**Large subunit ribosomal protein L23 (CNAG_01976) in Cryptococcus neoformans**

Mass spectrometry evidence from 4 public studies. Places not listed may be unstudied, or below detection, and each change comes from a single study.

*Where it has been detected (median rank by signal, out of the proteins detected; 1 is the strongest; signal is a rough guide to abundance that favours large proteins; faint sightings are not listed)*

- cultured cells	#110 of 2700 (3 studies, 110 to 120)

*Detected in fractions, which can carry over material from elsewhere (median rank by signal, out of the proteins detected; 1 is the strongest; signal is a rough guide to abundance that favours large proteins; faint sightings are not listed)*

- cultured cells, cytoplasm	#220 of 820 (1 study)

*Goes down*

- Cryptococcus neoformans KN99 cells | DMEM at 37°C and 5% CO2 vs YPD at 30°C, wild type | 3.6x (n=4)